Homo sapiens Ciliogenesis-associated TTC17-interacting protein (CATIP)

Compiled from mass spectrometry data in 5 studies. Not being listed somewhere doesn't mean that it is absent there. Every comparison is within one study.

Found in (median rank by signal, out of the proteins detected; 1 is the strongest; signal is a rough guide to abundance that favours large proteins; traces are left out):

- sperm — no. 1400 of 4500 (4 studies, 1100 to 2100)
- nasal epithelium ALI culture — no. 2700 of 4300 (1 study)
- nasal epithelium ALI culture (Homo sapiens with Severe acute respiratory syndrome coronavirus 2) — no. 2700 of 4300 (1 study)